== Phka1 Phosphorylase b kinase regulatory subunit alpha, skeletal muscle isoform in Mus musculus ==

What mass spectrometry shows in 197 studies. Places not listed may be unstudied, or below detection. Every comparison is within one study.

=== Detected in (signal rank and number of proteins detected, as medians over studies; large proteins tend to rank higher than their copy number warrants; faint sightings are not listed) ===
rectus femoris muscle; no. 110 of 2700 (1 study)
muscle; no. 150 of 3500 (3 studies, 110 to 270)
quadriceps muscle; no. 160 of 3100 (3 studies, 150 to 370)
extensor digitorum longus muscle; no. 250 of 3400 (2 studies, 190 to 320)
triceps brachii muscle; no. 200 of 2000 (1 study)
plantaris muscle; no. 79 of 300 (1 study)
gastrocnemius muscle; no. 280 of 2700 (7 studies, 160 to 440)
skeletal muscle; no. 390 of 3200 (17 studies, middle half 180 to 470)
diaphragm; no. 670 of 6100 (1 study)
skeletal muscle fibers; no. 370 of 1800 (1 study)
tibialis anterior muscle; no. 410 of 1900 (4 studies, 270 to 420)
flexor digitorum brevis muscle; no. 420 of 1700 (1 study)
soleus muscle; no. 980 of 4500 (6 studies, 300 to 1400)
heart left ventricle; no. 1400 of 5000 (3 studies, 1100 to 1900)
forebrain; no. 1800 of 7600 (1 study)
heart; no. 1400 of 4500 (17 studies, middle half 1200 to 2500)
MH22a cells; no. 1700 of 6300 (1 study)
right atrium; no. 1700 of 5500 (2 studies, 1400 to 2000)
left atrium; no. 1800 of 5300 (2 studies, 1700 to 2000)
muscle-tendon junction; no. 1500 of 3400 (1 study)
thalamus; no. 2600 of 8800 (1 study)
circle of Willis; no. 1800 of 4000 (1 study)
right ventricle; no. 2000 of 4900 (3 studies, 1400 to 2600)
midbrain; no. 2100 of 5100 (1 study)
spinal cord neural stem cells; no. 2200 of 5400 (1 study)
cortical astrocytes; no. 2400 of 6500 (1 study)
hippocampal graft (Homo sapiens with Mus musculus); no. 2600 of 7600 (1 study)
left ventricle; no. 2100 of 4900 (4 studies, 1800 to 2900)
spinal cord stem cell cultures; no. 2800 of 7700 (1 study)
colon epithelial cells; no. 2000 of 3900 (2 studies, 1400 to 2600)
lung tumor; no. 2400 of 5500 (1 study)
muscle stem cells; no. 2800 of 6900 (1 study)
prefrontal cortex; no. 2700 of 6300 (2 studies, 2500 to 3000)
cortical cultures; no. 2200 of 4200 (1 study)
hypothalamus; no. 2800 of 6600 (4 studies, 2100 to 4600)
liver; no. 2800 of 6400 (23 studies, middle half 2300 to 4200)
brain; no. 2700 of 6000 (24 studies, middle half 2100 to 3300)
N9 microglia; no. 2800 of 6300 (1 study)
cortical cultures (Mus musculus with Human alphaherpesvirus 1); no. 2300 of 4100 (1 study)
striatum; no. 2800 of 5800 (6 studies, 2400 to 4800)
subcutaneous adipose tissue; no. 3000 of 6200 (2 studies, 960 to 5000)
cerebral cortex; no. 3100 of 6500 (8 studies, middle half 2800 to 3300)
tendon; no. 2300 of 3600 (1 study)
astrocytes; no. 3200 of 6800 (2 studies, 1800 to 4600)
dorsal root ganglion; no. 3600 of 8800 (2 studies, 1800 to 5500)
hippocampus; no. 3000 of 5800 (19 studies, middle half 2600 to 4000)
bone marrow; no. 3600 of 7600 (2 studies, 3500 to 3600)
brown adipose tissue; no. 2800 of 4700 (5 studies, 780 to 5100)
cerebellum; no. 3300 of 6300 (6 studies, 2400 to 3800)
mini-oocytes; no. 3300 of 6000 (1 study)
nucleus pulposus; no. 2700 of 4300 (1 study)
NSC-34 cells; no. 3400 of 6300 (1 study)
embryonic stem cells; no. 3700 of 7700 (2 studies, 3300 to 4100)
hepatocytes; no. 3800 of 7700 (2 studies, 3100 to 4500)
corpus callosum; no. 3200 of 5100 (2 studies, 2700 to 3700)
subcutaneous white adipose tissue; no. 4000 of 6900 (2 studies, 2700 to 5200)
cortex; no. 4000 of 6700 (1 study)
hippocampal neurons; no. 4200 of 7300 (2 studies, 3700 to 4600)
NIH-3T3 cells; no. 4000 of 6800 (1 study)
adipose tissue; no. 4000 of 6500 (1 study)
B16-F10 cells; no. 4200 of 7400 (1 study)
spermatocytes; no. 4300 of 7000 (1 study)
bone marrow-derived macrophages; no. 4000 of 6100 (1 study)
lung; no. 4500 of 7500 (4 studies, 3800 to 5800)
hematopoietic progenitor cells; no. 4300 of 6600 (1 study)
brain endothelial cells; no. 4500 of 7200 (1 study)
visceral adipose tissue; no. 5000 of 8700 (1 study)
thoracic aorta; no. 4900 of 7900 (1 study)
ML-1 cells; no. 4800 of 7000 (1 study)
C2C12 cells; no. 4900 of 7200 (1 study)
BV-2 cells; no. 5500 of 8100 (1 study)
embryonic fibroblasts; no. 5600 of 8300 (4 studies, 3700 to 5900)
glomeruli; no. 6400 of 9700 (1 study)

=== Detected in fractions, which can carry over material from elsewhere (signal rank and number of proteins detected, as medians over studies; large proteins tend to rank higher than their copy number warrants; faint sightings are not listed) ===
gastrocnemius muscle, soluble fraction; no. 73 of 4300 (1 study)
skeletal muscle, cytosol; no. 56 of 1500 (1 study)
skeletal muscle, myofibrillar fraction; no. 180 of 1100 (1 study)
skeletal muscle, mitochondria; no. 200 of 1000 (1 study)
skeletal muscle, soluble fraction; no. 390 of 3100 (1 study)
skeletal muscle, insoluble fraction; no. 300 of 1800 (1 study)
heart, membranes; no. 650 of 2700 (1 study)
heart left ventricle, soluble fraction; no. 1100 of 5500 (1 study)
cerebral cortex, synaptoneurosomes; no. 2400 of 8600 (1 study)

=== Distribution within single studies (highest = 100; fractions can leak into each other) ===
skeletal muscle 100, bone marrow 12, brain 12, liver 9, down to large intestine 5
dorsal root ganglion 100, sciatic nerve 65, dorsal spinal cord 43, paw skin 21
cerebellum 100, tectum 89, hippocampus 81, frontal cortex 71, down to olfactory bulb 44

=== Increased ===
brain of C57BL/6J mice; 4 weeks vs 1 week of age: 2.6× (n=9)
left ventricle of adult mice; high-fat diet, L-NAME and chronic hypoxia vs standard chow diet: 1.5× (n=5)

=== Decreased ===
EpCAM+ colonic epithelial cells sorted from distal colon of C57BL/6 mice; wild-type C. rodentium-attached cells (6 dpi) vs uninfected: 1.5× (n=3)
gastrocnemius muscle of adult male mice; COX10 knockout vs wild type: 3.3× (n=3)
NP-40 soluble fraction of left ventricles of 14-17 week old mice; Rbm20 P635L knock-in vs wild type: 1.7× (n=6)
NP-40 soluble fraction of left ventricles of 14-17 week old mice; Rbm20 R636Q knock-in vs wild type: 1.7× (n=6)
left ventricle of young adult female C57BL/6JArc mice; polypharmacy vs control, young females: 2× (n=5)
left ventricle of old female C57BL/6JArc mice; polypharmacy vs control, old females: 1.9× (n=5)
left ventricle of old male C57BL/6JArc mice; polypharmacy vs control, old males: 1.8× (n=7)
liver of mice; CDAHFD vs regular chow: 1.5× (n=6)
liver of male C57BL/6 mice; CCl4 vs olive oil control: 1.6× (n=3)
liver of mice; liver-specific Lonp1 knockout vs wild type: 2.5× (n=3)
right ventricle of mice; Pkp2 conditional knockout vs control: 1.6× (n=5)
tibialis anterior skeletal muscle of adult mice; p300/CBP double knockout (day 5) vs wild type: 1.5× (n=3)
skeletal muscle of C57BL/6N mice; CAG-TFAM overexpression vs control: 4.5× (n=4)
laser-microdissected type I fibers of soleus and tibialis anterior muscle from mice; homozygous R349P desmin knock-in vs wild type, type I fibers: quantified only in WT type I (n=3)
sorted male germ cells from mouse testis; zygotene vs leptotene spermatocytes: 3.4× (n=3)
sorted male germ cells from mouse testis; early pachytene vs zygotene spermatocytes: 1.7× (n=3)
subcutaneous white adipose tissue of adult male C57BL/6 mice; high-fat diet vs control diet: quantified only in control diet (n=6)
subcutaneous white adipose tissue of adult male C57BL/6 mice; high-fat diet in low responders vs control diet: quantified only in control diet (n=5)

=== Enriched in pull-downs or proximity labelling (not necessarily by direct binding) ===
streptavidin pull-downs of biotinylated proteins from cortex of adult mice with astrocyte-specific AAV expression; astrocyte TurboID pull-down vs tdTomato control pull-down, both PBS-injected: 3.4× (n=3)
streptavidin pull-downs of biotinylated proteins from cortex of adult mice with astrocyte-specific AAV expression; astrocyte TurboID pull-down vs tdTomato control pull-down, both LPS-injected: 4.2× (n=3)

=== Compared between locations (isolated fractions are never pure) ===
Mus musculus; dorsal spinal cord vs dorsal root ganglia: 2.3× lower (n=6)
Mus musculus; kidney vs brain: 1.6× lower (n=2)
Mus musculus; liver vs brain: 1.6× lower (n=2)
soleus muscle of mice, dissected into parts; tendon vs central muscle: 2.1× lower (n=4)

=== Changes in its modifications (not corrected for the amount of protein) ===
S759 phosphorylation (P18826): mouse 3T3-L1 adipocytes differentiated in culture; antimycin A vs untreated, both unstimulated: 12× higher (n=4)
S766 phosphorylation (P18826): mouse 3T3-L1 adipocytes differentiated in culture; dexamethasone vs untreated, both insulin-stimulated: 2.1× higher (n=4)
S982 phosphorylation (P18826): mouse 3T3-L1 adipocytes differentiated in culture; dexamethasone vs untreated, both unstimulated: 3.6× lower (n=4)
S982 phosphorylation (P18826): ULK1/ULK2 double knockout mouse embryonic fibroblasts; HBSS starvation (1 h) vs fed DMEM, in ULK1-re-expressing cells: 2.2× higher (n=5)
S986 phosphorylation (P18826): 3T3-L1 adipocytes differentiated in culture from fibroblasts; insulin stimulation vs no insulin, both untreated: 2.4× lower (n=4)
S986 phosphorylation (P18826): mouse 3T3-L1 adipocytes differentiated in culture; dexamethasone vs untreated, both unstimulated: 5.5× lower (n=4)
S986 phosphorylation (P18826): muscle bundles of mice; compound 258 (30 min) vs vehicle (30 min): 2.5× higher (n=5)